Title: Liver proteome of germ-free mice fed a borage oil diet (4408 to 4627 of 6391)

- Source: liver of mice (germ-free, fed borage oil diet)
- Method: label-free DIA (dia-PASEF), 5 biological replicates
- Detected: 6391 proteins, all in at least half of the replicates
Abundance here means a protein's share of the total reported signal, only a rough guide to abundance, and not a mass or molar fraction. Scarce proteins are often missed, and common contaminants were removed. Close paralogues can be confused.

4408. Erlin1; 7.2 ppm
4409. Plekhf1; 7.2 ppm
4410. Ppp4r1; 7.2 ppm
4411. Cfdp1; 7.2 ppm
4412. Timm23; 7.2 ppm
4413. Nek1; 7.2 ppm
4414. Top3b; 7.2 ppm
4415. Nek9; 7.2 ppm
4416. Fam234a; 7.2 ppm
4417. Eml3; 7.2 ppm
4418. Taf11; 7.2 ppm, detected in 4 of 5
4419. Als2cl; 7.2 ppm
4420. Nop9; 7.2 ppm
4421. Abcb8; 7.2 ppm
4422. Pip4k2a; 7.2 ppm
4423. Cdkal1; 7.2 ppm
4424. Rbm7; 7.1 ppm
4425. Rusf1; 7.1 ppm
4426. Pygm; 7.1 ppm
4427. Nxt2; 7.1 ppm
4428. Wdr33; 7.1 ppm
4429. Vps33b; 7.1 ppm
4430. Il6st; 7.1 ppm
4431. Ehbp1; 7.1 ppm
4432. Ncbp2; 7.1 ppm
4433. Cdk2ap1; 7.1 ppm
4434. Daam1; 7.1 ppm
4435. Txnip; 7.1 ppm, detected in 4 of 5
4436. Hfe; 7.1 ppm
4437. Zhx2; 7.1 ppm
4438. Gpx7; 7.1 ppm
4439. Lpin1; 7.1 ppm
4440. Lsm14a; 7.1 ppm
4441. Actr5; 7.1 ppm
4442. Rfc4; 7.1 ppm
4443. Stap2; 7.1 ppm
4444. Pttg1ip; 7.1 ppm
4445. Tcea3; 7.1 ppm
4446. Plin4; 7.1 ppm
4447. Mapkapk3; 7.1 ppm
4448. Riok2; 7.1 ppm
4449. Sap30bp; 7.1 ppm
4450. Wdr82; 7 ppm
4451. Slc26a1; 7 ppm
4452. Lemd2; 7 ppm
4453. F11; 7 ppm
4454. Lipt2; 7 ppm
4455. Plekhg3; 7 ppm, detected in 4 of 5
4456. Snta1; 7 ppm
4457. Rtn4; 7 ppm
4458. Slc25a25; 7 ppm
4459. Angptl6; 7 ppm
4460. Ufsp1; 7 ppm
4461. Msrb3; 7 ppm
4462. Nfkbia; 7 ppm
4463. Afm; 7 ppm
4464. Palmd; 7 ppm
4465. Wdr74; 7 ppm
4466. Cox15; 7 ppm
4467. Pds5a; 7 ppm
4468. Ube4b; 7 ppm
4469. Itgam; 6.9 ppm
4470. Hmg20a; 6.9 ppm
4471. Alas1; 6.9 ppm
4472. Pigk; 6.9 ppm
4473. Gpihbp1; 6.9 ppm
4474. St6gal1; 6.9 ppm
4475. Pnpla6; 6.9 ppm
4476. Taf10; 6.9 ppm
4477. Snx8; 6.9 ppm
4478. Cox16; 6.9 ppm
4479. Afg2a; 6.9 ppm
4480. Dmac2; 6.9 ppm
4481. Bcar1; 6.9 ppm
4482. Vps50; 6.9 ppm
4483. Grpel2; 6.9 ppm
4484. Wdr75; 6.9 ppm
4485. Dnajc21; 6.9 ppm
4486. Qsox1; 6.9 ppm
4487. Spin1; 6.9 ppm
4488. Fmo2; 6.9 ppm
4489. Ckap4; 6.9 ppm
4490. Serpinf1; 6.9 ppm
4491. Sdf4; 6.9 ppm
4492. Gbp3; 6.9 ppm
4493. Acnat2; 6.9 ppm
4494. Cep170; 6.9 ppm
4495. Gtf2b; 6.8 ppm
4496. Hlcs; 6.8 ppm
4497. Ca5b; 6.8 ppm
4498. Ccdc43; 6.8 ppm
4499. Paox; 6.8 ppm
4500. Polb; 6.8 ppm
4501. Kctd9; 6.8 ppm, detected in 4 of 5
4502. Stat6; 6.8 ppm
4503. Gatad2a; 6.8 ppm
4504. Cbx5; 6.8 ppm
4505. Dhrs7; 6.8 ppm
4506. Cd302; 6.8 ppm
4507. Wdr53; 6.8 ppm
4508. Arid4a; 6.8 ppm
4509. Ermp1; 6.8 ppm
4510. Cep131; 6.8 ppm
4511. Epm2aip1; 6.8 ppm
4512. Itfg2; 6.8 ppm
4513. Hjv; 6.8 ppm, detected in 3 of 5
4514. Mphosph6; 6.8 ppm
4515. Trabd; 6.8 ppm
4516. Aar2; 6.8 ppm
4517. R3hcc1; 6.8 ppm
4518. Prepl; 6.8 ppm
4519. Gpc4; 6.7 ppm
4520. Tdrd3; 6.7 ppm
4521. Mrps24; 6.7 ppm
4522. Ints4; 6.7 ppm
4523. Naa25; 6.7 ppm
4524. Prkd2; 6.7 ppm
4525. Tapt1; 6.7 ppm
4526. Hspa12b; 6.7 ppm
4527. Strip1; 6.7 ppm
4528. Nvl; 6.7 ppm
4529. Il1rap; 6.7 ppm
4530. Smarcb1; 6.7 ppm
4531. Osbpl2; 6.7 ppm
4532. Wdr4; 6.7 ppm
4533. Plxnb1; 6.7 ppm, detected in 4 of 5
4534. Masp2; 6.7 ppm
4535. Pkn2; 6.7 ppm
4536. Ckm; 6.7 ppm, detected in 4 of 5
4537. Cdk12; 6.7 ppm
4538. Strbp; 6.7 ppm
4539. E2f4; 6.7 ppm
4540. Ncor2; 6.7 ppm
4541. Bco1; 6.7 ppm
4542. Ik; 6.7 ppm
4543. Dph6; 6.7 ppm
4544. Ppme1; 6.6 ppm
4545. Sh3bp2; 6.6 ppm, detected in 4 of 5
4546. Lzic; 6.6 ppm
4547. Tcn2; 6.6 ppm
4548. Spp2; 6.6 ppm, detected in 4 of 5
4549. Tspan31; 6.6 ppm
4550. Q9CWU4 UPF0690 protein C1orf52 homolog; 6.6 ppm
4551. Jmjd6; 6.6 ppm
4552. Prkci; 6.6 ppm
4553. Mrm3; 6.6 ppm
4554. Gla; 6.6 ppm
4555. Twnk; 6.6 ppm
4556. Ppic; 6.6 ppm
4557. Prph; 6.6 ppm, detected in 4 of 5
4558. C1galt1c1; 6.6 ppm
4559. Stard13; 6.6 ppm
4560. H2-Ab1; 6.6 ppm
4561. Nus1; 6.6 ppm
4562. Fgfr1op2; 6.6 ppm
4563. Pltp; 6.6 ppm
4564. Evi5; 6.6 ppm
4565. Usp40; 6.6 ppm
4566. Rnf149; 6.6 ppm, detected in 4 of 5
4567. Rassf7; 6.6 ppm
4568. Rnf2; 6.6 ppm
4569. Pdpk1; 6.6 ppm
4570. Tmbim6; 6.6 ppm
4571. Adgrl2; 6.6 ppm
4572. Mapk3; 6.6 ppm
4573. Aup1; 6.6 ppm
4574. Rala; 6.6 ppm
4575. Dvl1; 6.5 ppm
4576. Nle1; 6.5 ppm
4577. Pofut1; 6.5 ppm
4578. Ppil3; 6.5 ppm
4579. Paxbp1; 6.5 ppm
4580. Slain2; 6.5 ppm
4581. Mcrip2; 6.5 ppm
4582. Nup160; 6.5 ppm
4583. Slc16a1; 6.5 ppm
4584. Tpst1; 6.5 ppm
4585. Dnlz; 6.5 ppm
4586. Selenom; 6.5 ppm
4587. Spout1; 6.5 ppm
4588. Alkbh7; 6.5 ppm
4589. Rcn2; 6.5 ppm
4590. Ehd4; 6.5 ppm
4591. Igfbp4; 6.5 ppm
4592. Rps6kb1; 6.5 ppm
4593. Chlsn; 6.5 ppm
4594. Dbn1; 6.5 ppm
4595. Adgrf5; 6.5 ppm
4596. Lrrc28; 6.5 ppm
4597. Rpa1; 6.5 ppm
4598. Wdr20; 6.5 ppm
4599. Sun2; 6.5 ppm
4600. Mapt; 6.5 ppm
4601. Phactr4; 6.5 ppm
4602. Chtop; 6.5 ppm
4603. Dr1; 6.5 ppm
4604. Mrpl54; 6.5 ppm
4605. Slc39a4; 6.5 ppm
4606. Nifk; 6.5 ppm
4607. Cnot2; 6.5 ppm
4608. Rarres2; 6.5 ppm
4609. Get4; 6.5 ppm
4610. Setd7; 6.5 ppm, detected in 4 of 5
4611. Patl1; 6.5 ppm
4612. Cpa2; 6.4 ppm, detected in 3 of 5
4613. Dpy19l1; 6.4 ppm
4614. Znf281; 6.4 ppm
4615. Chchd5; 6.4 ppm
4616. Ret; 6.4 ppm, detected in 4 of 5
4617. Ptprb; 6.4 ppm
4618. Tfip11; 6.4 ppm
4619. Ikbkb; 6.4 ppm
4620. Hnf4a; 6.4 ppm
4621. Klhdc7a; 6.4 ppm
4622. Herpud2; 6.4 ppm
4623. Mepce; 6.4 ppm
4624. Pcid2; 6.4 ppm
4625. Ubxn8; 6.4 ppm
4626. Trmt1l; 6.4 ppm
4627. Itga2b; 6.4 ppm